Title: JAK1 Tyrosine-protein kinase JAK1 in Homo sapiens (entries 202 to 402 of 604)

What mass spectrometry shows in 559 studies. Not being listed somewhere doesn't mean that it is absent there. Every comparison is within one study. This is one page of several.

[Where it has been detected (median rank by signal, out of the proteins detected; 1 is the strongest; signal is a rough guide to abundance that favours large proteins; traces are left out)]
- WM239A cells | no. 3300 of 7200 (1 study)
- iPSC-derived cardiac cells | no. 3200 of 6800 (1 study)
- OECM-1 cells | no. 3200 of 6700 (1 study)
- MDA-MB-468 cells | no. 3600 of 8800 (2 studies, 3000 to 4300)
- HT-1080 cells | no. 3600 of 8500 (2 studies, 3200 to 4000)
- cerebellum | no. 2400 of 3900 (1 study)
- thoracic aorta | no. 3200 of 6800 (1 study)
- keratinocytes | no. 2700 of 4900 (1 study)
- skeletal muscle myotubes | no. 2300 of 3300 (1 study)
- skin-derived mast cells | no. 2500 of 4100 (1 study)
- bladder cancer cell lines | no. 2800 of 4900 (1 study)
- AC16 cells | no. 3200 of 6500 (2 studies, 2900 to 3500)
- organotypic epidermis | no. 3200 of 6700 (1 study)
- DKFZ-BT66 cells | no. 3000 of 5700 (1 study)
- SET-2 cells | no. 3100 of 5900 (1 study)
- HFF-1 cells (Homo sapiens with Human betaherpesvirus 5) | no. 2800 of 5100 (1 study)
- U-87 MG cells | no. 3600 of 7900 (2 studies, 2100 to 5000)
- head and neck squamous cell carcinoma tumor | no. 3900 of 9200 (1 study)
- colorectal cancer organoids | no. 3200 of 6200 (1 study)
- A549-ACE2 cells (Homo sapiens with Severe acute respiratory syndrome coronavirus 2) | no. 3100 of 6000 (2 studies, 2900 to 3400)
- lung | no. 3500 of 7300 (4 studies, 2000 to 4300)
- JHOC-5 cells | no. 3400 of 6900 (2 studies, 3300 to 3400)
- K029A cells | no. 3300 of 6600 (1 study)
- THP-1 macrophages | no. 3200 of 6300 (2 studies, 2700 to 3800)
- Hep3B2.1-7 cells | no. 3300 of 6600 (1 study)
- iPSC-derived astrocytes | no. 3400 of 6900 (2 studies, 3300 to 3500)
- H441 cells | no. 3600 of 7700 (2 studies, 2900 to 4300)
- BJ-5ta cells | no. 3300 of 6400 (1 study)
- Flp-In 293 cells | no. 3600 of 7700 (1 study)
- HEK293 cells | no. 3700 of 7700 (13 studies, middle half 3100 to 4900)
- IMR-90 cells | no. 3600 of 7500 (1 study)
- tonsil | no. 3000 of 5000 (1 study)
- HepG2 cells | no. 3800 of 8000 (10 studies, middle half 3300 to 4400)
- right atrium | no. 3100 of 5300 (1 study)
- patient-derived tumoroids | no. 3400 of 6600 (1 study)
- A549 cells (Homo sapiens with Severe acute respiratory syndrome coronavirus 2) | no. 2900 of 4500 (3 studies, 260 to 3200)
- substantia nigra | no. 3100 of 5200 (1 study)
- iPSC-derived myoblasts | no. 3200 of 5700 (1 study)
- KGN cells | no. 2900 of 4600 (2 studies, 2300 to 3400)
- U2OS cells | no. 3800 of 8000 (5 studies, 1700 to 6300)
- OCI-AML3 cells | no. 3300 of 6000 (1 study)
- colon | no. 2900 of 4800 (3 studies, 1700 to 4300)
- VL-17A cells | no. 3300 of 6100 (1 study)
- OCI-AML5 cells | no. 3300 of 5900 (1 study)
- RPMI-8226 cells | no. 3400 of 6200 (2 studies, 2900 to 3900)
- OCI-AML2 cells | no. 3400 of 6100 (1 study)
- iPSC-derived retinal pigment epithelium | no. 3700 of 7600 (1 study)
- HFFF2 cells (Homo sapiens with Human betaherpesvirus 5) | no. 3600 of 6800 (1 study)
- 293T cells | no. 3800 of 7600 (1 study)
- craniopharyngioma | no. 3100 of 5300 (1 study)
- KM12 cells | no. 3200 of 5500 (2 studies, 2400 to 4000)
- tumor pericytes | no. 3300 of 5600 (1 study)
- bronchial epithelial cells (Homo sapiens with Severe acute respiratory syndrome-related coronavirus) | no. 3200 of 5400 (1 study)
- urinary bladder | no. 3000 of 4600 (1 study)
- left atrium | no. 3200 of 5300 (1 study)
- trophectoderm-like cells | no. 4100 of 8600 (1 study)
- nasal mucosa | no. 2800 of 4000 (1 study)
- 293T cells (Homo sapiens with Severe acute respiratory syndrome coronavirus 2) | no. 3800 of 7600 (1 study)
- intermediate monocytes | no. 2800 of 4100 (1 study)
- T2 cells | no. 3000 of 4700 (1 study)
- brain | no. 3300 of 5700 (2 studies, 3300 to 3400)
- H4 cells | no. 3200 of 5100 (1 study)
- monocyte-derived macrophages | no. 3400 of 5700 (4 studies, 2600 to 4000)
- colon mucosa | no. 3100 of 4900 (1 study)
- lung adenocarcinoma cells | no. 3800 of 7100 (2 studies, 2400 to 5100)
- Caco-2 cells (Homo sapiens with Severe acute respiratory syndrome coronavirus 2) | no. 3800 of 7400 (1 study)
- SW1990 cells | no. 3700 of 7000 (1 study)
- iPSC-derived astrocytes (Homo sapiens with JC polyomavirus) | no. 3900 of 7600 (1 study)
- liver spheroids | no. 3400 of 5900 (1 study)
- bronchial epithelial cells (Homo sapiens with Severe acute respiratory syndrome coronavirus 2) | no. 3300 of 5400 (1 study)
- Huh7 cells (Homo sapiens with MERS coronavirus) | no. 3700 of 6900 (1 study)
- induced pluripotent stem cells | no. 4000 of 7900 (4 studies, 2800 to 4700)
- bronchial epithelial cells | no. 3300 of 5500 (1 study)
- KMS-34 cells | no. 3100 of 4700 (1 study)
- THP-1 cells (Homo sapiens with Semliki Forest virus) | no. 3200 of 4900 (1 study)
- astrocytes (Homo sapiens with Human immunodeficiency virus 1 with Severe acute respiratory syndrome coronavirus 2) | no. 3400 of 5600 (1 study)
- GP2d cells | no. 3600 of 6200 (1 study)
- EGI-1 cells | no. 3500 of 5800 (1 study)
- iPSC-derived neural cells | no. 4200 of 8300 (1 study)
- pancreatic stroma | no. 3400 of 5300 (1 study)
- induced hepatocytes | no. 3600 of 5900 (1 study)
- metastatic pancreatic ductal adenocarcinoma tumor | no. 3900 of 7000 (1 study)
- T-REx-293 cells | no. 4500 of 8900 (1 study)
- PC-3 cells | no. 4300 of 8300 (2 studies, 3700 to 4900)
- EOL-1 cells | no. 3600 of 5900 (1 study)
- cultured cancer cells | no. 4400 of 8300 (1 study)
- temporal cortex | no. 3300 of 4800 (2 studies, 2900 to 3700)
- cervical squamous cell carcinoma cells | no. 3800 of 6300 (1 study)
- astrocytes | no. 3600 of 5600 (1 study)
- SKM-1 cells | no. 3700 of 6000 (1 study)
- liver | no. 3700 of 6100 (3 studies, 2600 to 3800)
- RKO cells | no. 4100 of 7200 (2 studies, 3600 to 4600)
- EA.hy926 cells | no. 4300 of 7900 (2 studies, 4000 to 4500)
- articular chondrocytes | no. 4100 of 7200 (1 study)
- aortic smooth muscle cells | no. 3500 of 5300 (1 study)
- breast tumor | no. 3400 of 4900 (3 studies, 2200 to 4300)
- NCI-H1975 cells | no. 4300 of 7900 (1 study)
- SKOV3-IP1 cells | no. 3900 of 6300 (1 study)
- peripheral blood leukemia cells | no. 3700 of 5600 (1 study)
- adrenal gland | no. 4100 of 6900 (2 studies, 3700 to 4400)
- LS1034 cells | no. 4300 of 7900 (1 study)
- cultured breast cell line | no. 4100 of 6900 (1 study)
- LPS141 cells | no. 4000 of 6600 (1 study)
- gastric cancer cell lines | no. 4200 of 7500 (1 study)
- EBC-1 cells | no. 4100 of 7100 (1 study)
- LP-1 cells | no. 4400 of 8100 (1 study)
- HL-60 cells | no. 3800 of 5900 (1 study)
- Mono-Mac-6 cells | no. 3800 of 6000 (1 study)
- glioma stem cells | no. 4500 of 8500 (2 studies, 4000 to 5100)
- left ventricle | no. 3900 of 6200 (3 studies, 3100 to 4300)
- pelvis bone marrow | no. 3700 of 5500 (1 study)
- Jurkat cells | no. 4400 of 7700 (3 studies, 1700 to 6000)
- T24 cells | no. 4400 of 7700 (2 studies, 3200 to 5600)
- lymphoma cell lines | no. 4800 of 9100 (1 study)
- cerebral organoids | no. 4300 of 7300 (2 studies, 3900 to 4600)
- mammary xenograft tumor (Homo sapiens with Mus musculus) | no. 4500 of 8100 (1 study)
- enteroids | no. 4000 of 6300 (1 study)
- DKFZ-BT40 cells | no. 3800 of 5600 (1 study)
- astrocytes (Homo sapiens with Severe acute respiratory syndrome coronavirus 2) | no. 3800 of 5600 (1 study)
- embryoid bodies | no. 4300 of 7200 (1 study)
- iPSC-derived neuronal cells | no. 4400 of 7600 (1 study)
- OVCAR-3 cells | no. 4700 of 8700 (2 studies, 3900 to 5500)
- SD-1 cells | no. 3800 of 5700 (1 study)
- THP-1 cells | no. 4000 of 6100 (7 studies, 2900 to 4800)
- intestinal epithelial cell monolayers | no. 3800 of 5500 (1 study)
- MOLT-4 cells | no. 4000 of 6100 (1 study)
- SH-SY5Y cells | no. 4900 of 9000 (4 studies, 3900 to 5200)
- HEK293T cells | no. 4500 of 7600 (11 studies, middle half 3900 to 4800)
- MIA PaCa-2 cells | no. 4300 of 7000 (3 studies, 3300 to 5400)
- AML cells | no. 4000 of 6000 (1 study)
- vertebra | no. 3900 of 5700 (1 study)
- colorectal tumor | no. 4700 of 8000 (2 studies, 4100 to 5300)
- HAP1 cells | no. 4400 of 7000 (4 studies, 4300 to 5800)
- DLD-1 cells | no. 4900 of 8900 (3 studies, 4400 to 5700)
- ML-2 cells | no. 4000 of 5800 (1 study)
- AML blasts | no. 4000 of 5800 (2 studies, 3500 to 4400)
- Kasumi-1 cells | no. 4000 of 5900 (1 study)
- ME-1 cells | no. 4000 of 5800 (1 study)
- melanoma | no. 4500 of 7400 (2 studies, 3900 to 5200)
- liver metastasis | no. 4400 of 7000 (1 study)
- transplanted colon organoids | no. 4300 of 6700 (1 study)
- SNU-C5 cells | no. 4700 of 8000 (1 study)
- midbrain organoids | no. 4200 of 6300 (1 study)
- KCNR cells | no. 5000 of 8700 (1 study)
- NCI-H2030 cells | no. 4800 of 7900 (1 study)
- OV231 cells | no. 4500 of 7200 (1 study)
- SNU-C5 cells (Homo sapiens with Escherichia coli) | no. 5200 of 9100 (1 study)
- iPSC-derived neurons | no. 4700 of 7400 (2 studies, 3800 to 5500)
- SW1463 cells | no. 5100 of 8600 (1 study)
- kidney tubulointerstitium | no. 4500 of 6800 (1 study)
- HMy2.C1R cells | no. 4800 of 7700 (1 study)
- MOLM-13 cells | no. 4800 of 7600 (2 studies, 3900 to 5700)
- intestinal organoid monolayers (Homo sapiens with microbial community) | no. 4400 of 6300 (1 study)
- leukemic stem/progenitor cells | no. 4900 of 7800 (1 study)
- DAOY cells | no. 4700 of 7000 (1 study)
- microglia | no. 4800 of 7200 (1 study)
- MCF10A cells | no. 5000 of 7800 (2 studies, 4200 to 5900)
- SK-MEL-147 cells | no. 5100 of 8000 (1 study)
- SW480 cells | no. 5300 of 8500 (3 studies, 1900 to 5800)
- A431 cells | no. 5200 of 8000 (2 studies, 5100 to 5200)
- colon organoids | no. 5000 of 7500 (1 study)
- HT-29 cells | no. 5600 of 9100 (3 studies, 4400 to 6100)
- embryonic stem cells | no. 5200 of 8000 (4 studies, 3400 to 5900)
- BLM cells | no. 5200 of 7700 (1 study)
- mobilized peripheral blood CD34+ cells | no. 5400 of 8300 (1 study)
- iPSC-derived cardiomyocytes | no. 6200 of 11000 (1 study)
- Merkel cell carcinoma xenograft tumor (Homo sapiens with Mus musculus) | no. 6200 of 11000 (1 study)
- HEK293 Flp-In cells | no. 5600 of 8400 (1 study)
- ovarian tumor | no. 5800 of 8900 (1 study)
- iPSC-derived dopaminergic neurons | no. 5800 of 8800 (1 study)
- HaCaT cells | no. 6100 of 9000 (2 studies, 5800 to 6300)

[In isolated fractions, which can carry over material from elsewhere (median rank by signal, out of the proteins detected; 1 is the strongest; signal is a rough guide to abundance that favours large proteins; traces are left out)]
- plasma cells, cell surface | no. 99 of 3500 (1 study)
- B cells, cell surface | no. 44 of 380 (1 study)
- B cells, cell surface (Homo sapiens with Human gammaherpesvirus 4) | no. 59 of 410 (1 study)
- pancreatic stellate cells, cell surface | no. 140 of 1800 (1 study)
- CD4+ T cells, cell surface | no. 78 of 420 (1 study)
- Ewing sarcoma xenograft tumors, plasma membrane (Homo sapiens with Mus musculus) | no. 170 of 1800 (1 study)
- HFFF-TERT fibroblasts, cell surface | no. 210 of 1900 (2 studies, 130 to 290)
- HEK293T cells, extracellular vesicles | no. 290 of 3400 (2 studies, 77 to 500)
- PANC-1 cells, cell surface | no. 240 of 1400 (1 study)
- PANC-1 cells, extracellular vesicles | no. 320 of 2500 (1 study)
- SEM cells, cell surface | no. 370 of 2400 (1 study)
- Jurkat cells, extracellular vesicles | no. 530 of 4600 (1 study)
- SUP-B15 cells, cell surface | no. 390 of 2300 (1 study)
- KOPN-8 cells, cell surface | no. 390 of 2100 (1 study)
- K562 cells, lysosomal insoluble fraction | no. 500 of 3600 (1 study)
- vascular smooth muscle cells, extracellular vesicles | no. 530 of 3900 (1 study)
- HEK293T cells, lysosomes | no. 450 of 2600 (1 study)
- myoblasts, membranes | no. 500 of 3000 (1 study)
- TOM-1 cells, cell surface | no. 470 of 2300 (1 study)
- fibroblasts, organelles | no. 810 of 6700 (1 study)
- cardiac progenitor cells, extracellular vesicles | no. 380 of 1300 (1 study)
- REH cells, cell surface | no. 510 of 2300 (1 study)
- trophectoderm stem cells, extracellular vesicles | no. 510 of 2300 (1 study)
- fibroblasts, organelles (Homo sapiens with Murine respirovirus) | no. 880 of 6700 (1 study)
- MRC-5 cells, membranes | no. 580 of 2800 (1 study)
- BEL-1 cells, cell surface | no. 540 of 2300 (1 study)
- LAPC-4 cells, extracellular vesicles | no. 940 of 5600 (1 study)
- A549 cells, early endosomes (Homo sapiens with Influenza A virus) | no. 1200 of 7400 (1 study)
- A549 cells, late endosomes (Homo sapiens with Influenza A virus) | no. 1200 of 7200 (1 study)
- metastatic melanoma tissue, extracellular vesicles | no. 1100 of 6000 (1 study)